**Daphnia magna Calnexin (APZ42_028157)**

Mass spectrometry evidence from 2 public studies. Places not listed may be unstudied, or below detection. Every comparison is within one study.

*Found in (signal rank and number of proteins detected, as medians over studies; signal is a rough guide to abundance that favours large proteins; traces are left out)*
- gut	no. 440 of 5000 (1 study)
- whole organism	no. 430 of 2300 (1 study)
- whole body	no. 670 of 4400 (1 study)